**Rpl27al7 – 60S ribosomal protein L27a, Rattus norvegicus [D4AAY6]**

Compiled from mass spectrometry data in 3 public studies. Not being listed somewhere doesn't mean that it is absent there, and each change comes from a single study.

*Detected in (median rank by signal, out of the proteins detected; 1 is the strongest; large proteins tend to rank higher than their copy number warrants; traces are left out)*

- bone marrow mesenchymal stromal cells: #240 of 7300 (1 study)
- heart primordium: #4100 of 7200 (1 study)
- primitive heart tube: #4200 of 7100 (1 study)

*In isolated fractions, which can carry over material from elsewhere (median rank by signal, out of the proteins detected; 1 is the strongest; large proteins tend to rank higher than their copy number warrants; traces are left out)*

- liver, microsomes: #190 of 5400 (1 study)